**XP_020944849.1, elongin-C, Sus scrofa**

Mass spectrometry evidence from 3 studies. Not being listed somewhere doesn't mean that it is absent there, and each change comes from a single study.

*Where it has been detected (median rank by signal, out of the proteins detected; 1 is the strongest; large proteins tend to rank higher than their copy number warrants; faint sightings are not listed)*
- heart | rank 770 of 1700 (1 study)
- skeletal muscle (upper arm) | rank 820 of 1600 (1 study)
- skeletal muscle (thigh) | rank 880 of 1700 (1 study)
- muscle satellite cells | rank 1100 of 2700 (1 study)
- skeletal muscle | rank 1000 of 1800 (2 studies, 910 to 1100)